## Crybg3 – Beta/gamma crystallin domain-containing protein 3, Mus musculus

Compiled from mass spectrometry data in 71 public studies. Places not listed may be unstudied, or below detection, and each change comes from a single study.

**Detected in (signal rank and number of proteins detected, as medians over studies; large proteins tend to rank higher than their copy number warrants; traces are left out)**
round spermatids; no. 510 of 6100 (2 studies, 280 to 740)
testis; no. 580 of 5200 (7 studies, 62 to 1000)
bone marrow inflammatory monocytes; no. 1900 of 6700 (1 study)
mini-oocytes; no. 1900 of 6000 (1 study)
B cells; no. 2300 of 7500 (1 study)
ML-1 cells; no. 2300 of 7000 (1 study)
colon; no. 3000 of 9400 (2 studies, 890 to 5100)
liver sinusoidal endothelial cells; no. 2800 of 6500 (1 study)
spermatocytes; no. 3300 of 7000 (1 study)
heart; no. 3200 of 6000 (3 studies, 440 to 3900)
MIN6 cells; no. 3900 of 8300 (1 study)
CD8+ T cells; no. 3800 of 7700 (1 study)
forebrain; no. 4000 of 7600 (1 study)
microglia; no. 3700 of 6200 (1 study)
immortalized bone marrow-derived macrophages; no. 3600 of 5100 (1 study)
T cells; no. 4300 of 7400 (1 study)
glomeruli; no. 5000 of 9700 (1 study)
liver; no. 4500 of 7800 (3 studies, 3900 to 5500)
lung; no. 4200 of 6800 (6 studies, 1800 to 5900)
brain endothelial cells; no. 4100 of 6400 (2 studies, 3500 to 4700)
stomach; no. 4600 of 7700 (1 study)
IMG microglial cells; no. 4700 of 7700 (2 studies, 4300 to 5100)
visceral adipose tissue; no. 5100 of 8700 (1 study)
subcutaneous adipose tissue; no. 5200 of 8700 (1 study)
Th2 cells; no. 4700 of 7100 (1 study)
bone marrow-derived macrophages; no. 5000 of 8000 (2 studies, 4600 to 5400)
embryonic fibroblasts; no. 4800 of 7100 (4 studies, 3100 to 5600)
small intestine; no. 4700 of 6900 (1 study)
sciatic nerve; no. 4800 of 7100 (2 studies, 4800 to 4900)
colon epithelial cells; no. 5300 of 7700 (1 study)
fibroblasts; no. 5400 of 7900 (1 study)
pancreas; no. 5400 of 7900 (1 study)
hepatoma cells; no. 5600 of 8600 (1 study)
spinal cord macrophages; no. 5800 of 8400 (1 study)

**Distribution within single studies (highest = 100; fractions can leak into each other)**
dorsal spinal cord 100, paw skin 61, sciatic nerve 43, dorsal root ganglion 27

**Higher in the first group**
anti-IgM + anti-CD40 + IL-4 (40 h) vs naive [B cells purified from lymph nodes of adult C57BL/6 mice]: quantified only in IgM + CD40 + IL-4 (n=3)
GATA-2 -77 enhancer mutant vs wild type [FACS-sorted blood progenitor cells from mice]: 2x (n=3)
CD3/CD28 activation for 48 h vs non-stimulated, empty vector [primary CD4+ T cells from mice transduced with an empty vector]: 3.3x (n=4)
wild-type Citrobacter rodentium infection vs uninfected [intestinal epithelial cells isolated from the colon of mice]: 1.5x (n=2)
CCl4 vs olive oil control [liver of male C57BL/6 mice]: 1.5x (n=3)
Neisseria OMVs (50 µg/mL, 24 h) vs PBS [mouse macrophages in culture]: 1.6x (n=3)
tirapazamine-resistant subline (kept in 5 µM tirapazamine) vs parental line [mouse MH22a hepatoma cells]: 1.7x (n=3)
4F mini-oocytes (day 21) vs in vivo fully grown oocytes [oocyte-like cells (mini-oocytes) induced in culture from mouse embryonic stem cells vs fully grown oocytes collected from ovaries of mice]: 6x (n=3)
8F mini-oocytes (day 21) vs in vivo fully grown oocytes [oocyte-like cells (mini-oocytes) induced in culture from mouse embryonic stem cells vs fully grown oocytes collected from ovaries of mice]: 5.6x (n=3)
early diplotene vs late pachytene spermatocytes [sorted male germ cells from mouse testis]: 1.5x (n=3)
pathogenic Th2 (TSLP + anti-GITR) vs classical Th2 polarisation, in HDAC1 knockout cells [in vitro polarised CD4+ T cells from spleen and lymph nodes of mice]: 1.5x (n=4)

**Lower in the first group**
Compound 27 Elovl1 inhibitor (7 days) vs vehicle [membrane fraction of bone marrow cells from INR leukemic mice co-cultured with bone marrow endothelial cells]: 1.6x (n=3)
CYLD-deficient vs wild-type, day 3 of reprogramming [mouse embryonic fibroblasts and early iPSC colonies during reprogramming with Yamanaka factors]: 2x (n=3)
IgE and IL-4 vs untreated [cultured primary mouse mast cells]: 1.5x (n=4)
IL-4 and IL-33 vs untreated [cultured primary mouse mast cells]: 1.6x (n=4)
IgE, IL-4 and IL-33 vs untreated [cultured primary mouse mast cells]: 1.9x (n=4)
zygotene vs leptotene spermatocytes [sorted male germ cells from mouse testis]: 2.2x (n=3)
human aromatase overexpression (AROM+) vs wild type [testis of 11-month-old male mice]: 2.4x (n=3)
Mov10l1 conditional knockout vs littermate control [testes of adult mice]: 1.6x (n=5)
NHWD870 (4 mg/kg, 3 weeks) vs untreated [testis of six-week-old male C57 mice]: 1.8x (n=3)

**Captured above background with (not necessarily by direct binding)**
V5-ETV1 anti-V5 pull-down vs V5 peptide-competed control [anti-V5 immunoprecipitates from mouse embryonic fibroblasts expressing V5-tagged ETV1]: 3.2x (n=2)
BirA*-GIT1 proximity labelling vs BirA* alone [streptavidin pull-downs of biotinylated proteins from mouse im-PSC-C2 pancreatic fibroblasts]: 2.8x (n=3)
BirA*-TRIP6 proximity labelling vs BirA* alone [streptavidin pull-downs of biotinylated proteins from mouse im-PSC-C2 pancreatic fibroblasts]: 2.1x (n=3)
biotin added vs no biotin, after yeast cell uptake [streptavidin pull-downs from mouse MuTuDC dendritic cells expressing TurboID-IRAP]: quantified only in with biotin (n=4)
FLAG knock-in pull-down vs control pull-down [anti-FLAG pull-downs from testis of adult mice]: 12x (n=2)

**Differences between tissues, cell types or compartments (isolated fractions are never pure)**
dorsal spinal cord vs dorsal root ganglia [Mus musculus]: 3.7x higher (n=6)

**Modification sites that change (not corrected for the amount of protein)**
S152 phosphorylation (Q80W49): insulin (100 nM, 10 min) vs no insulin, in control cells [mouse 3T3-L1 adipocytes differentiated in culture]: 1.7x lower (n=6)
S152 phosphorylation (Q80W49): dexamethasone vs untreated, both insulin-stimulated [mouse 3T3-L1 adipocytes differentiated in culture]: 1.5x lower (n=4)
S152 phosphorylation (Q80W49): dexamethasone vs untreated, both unstimulated [mouse 3T3-L1 adipocytes differentiated in culture]: 2.1x lower (n=4)
S158 phosphorylation (Q80W49): insulin (100 nM, 10 min) vs no insulin, in control cells [mouse 3T3-L1 adipocytes differentiated in culture]: 1.5x lower (n=6)
S158 phosphorylation (Q80W49): dexamethasone vs untreated, both insulin-stimulated [mouse 3T3-L1 adipocytes differentiated in culture]: 1.7x lower (n=4)
S158 phosphorylation (Q80W49): dexamethasone vs untreated, both unstimulated [mouse 3T3-L1 adipocytes differentiated in culture]: 2.1x lower (n=4)